Equus caballus Uncharacterized protein (S100A8) [A0A9L0R7M6]

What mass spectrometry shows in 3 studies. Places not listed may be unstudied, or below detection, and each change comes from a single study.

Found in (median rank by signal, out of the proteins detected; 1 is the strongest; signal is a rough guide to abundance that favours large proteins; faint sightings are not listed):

• right atrium; no. 230 of 3000 (1 study)
• left ventricle; no. 490 of 2700 (1 study)
• left atrium; no. 590 of 2800 (2 studies, 200 to 980)
• articular cartilage; no. 920 of 3000 (1 study)